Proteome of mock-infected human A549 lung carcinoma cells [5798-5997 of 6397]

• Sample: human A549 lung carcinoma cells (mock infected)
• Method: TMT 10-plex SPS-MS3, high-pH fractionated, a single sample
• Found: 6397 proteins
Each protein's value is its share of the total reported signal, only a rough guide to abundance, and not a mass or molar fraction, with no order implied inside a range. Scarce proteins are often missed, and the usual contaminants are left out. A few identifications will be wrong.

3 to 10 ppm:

• ABCC11
• ABL1
• AKR1C4
• ALKBH3
• ALMS1
• AMN1
• ANGEL1
• ANGPTL4
• ANTKMT
• ANTXR1
• APOBEC3F
• ARHGAP24
• ARHGAP39
• ARL6
• ASXL2
• ATP2A3
• ATP6V0C
• BAAT
• BORCS7
• BTN2A1
• BUD13
• C1orf53
• C2orf76
• C3orf38
• CALCOCO1
• CCDC102A
• CCNYL1
• CDCA7L
• CDR2
• CELSR1
• CENPM
• CENPQ
• CEP350
• CHST14
• COA5
• COMMD2
• CORO2A
• COX6A1
• CRTC3
• CTAGE1
• CTNNAL1
• CTSH
• CYBRD1
• DCUN1D4
• DEGS1
• DGKE
• DOCK6
• DZIP3
• E2F4
• EIF2AK1
• EVA1C
• FAM111A
• FAM219A
• FAM76A
• FBXO4
• FHL3
• FLYWCH1
• FPGS
• FUCA1
• GDPD1
• GLRX2
• HEXIM2
• HLA-DMB
• HSPBAP1
• IGSF8
• IRF2
• KANSL1
• KCTD21
• KCTD9
• KLHL13
• LDHAL6A
• LRIG3
• LURAP1L
• LYRM1
• LZTR1
• LZTS2
• MAP1LC3A
• MAPT
• MAST3
• MBNL2
• MCRIP2
• MCUR1
• MED30
• METTL18
• MFSD3
• MFSD6
• MIEF1
• MRM2
• MRPS14
• MRPS24
• MSMO1
• MT-CO1
• MTFP1
• MYH11
• MYH6
• MYO9A
• NCALD
• NCOA2
• NES
• NEXN
• NOL12
• NTN4
• NTS
• NUDT12
• NUDT14
• P2RX4
• P4HTM
• PANX1
• PCLO
• PDK4
• PEG10
• PHC1
• PHKA2
• PIAS2
• PLA2G15
• PLEKHA3
• PMM1
• POLR3G
• POU2F1
• PRICKLE3
• PRKAR1B
• PRKX
• PYGM
• PYURF
• RAB11B
• RABIF
• RAD17
• RAD9A
• RALGAPA2
• RBKS
• RBM23
• RBMS1
• RBMX2
• REEP6
• REXO1
• RGS17
• RMI1
• RNF126
• RNF13
• RPAP1
• RPS6KB2
• SAR1B
• SAT2
• SCAP
• SEC11C
• SEC14L1
• SENP7
• SIRT6
• SIVA1
• SLC15A4
• SLC16A4
• SLC17A5
• SLC25A35
• SLC26A2
• SLC31A1
• SLC36A4
• SLC4A4
• SLC6A11
• SLC9A6
• SMAP2
• SMCO4
• SMDT1
• STK25
• STX10
• STX2
• SYTL4
• TAB2
• TAF5
• TAF8
• TATDN3
• TBC1D10A
• TFAP2C
• TFAP4
• THEM4
• TLE4
• TMEM50B
• TNFRSF10D
• TNS4
• TSC1
• TSC22D3
• TTC39A
• UBXN2B
• UQCC4
• USP20
• USP46
• USP54
• VASN
• VPS54
• XPA
• XYLT1
• ZC3HAV1
• ZKSCAN8
• ZNF143
• ZNF397
• ZNF511
• ZNF536
• ZNF606
• ZNF615
• ZNF668
• ZNRF2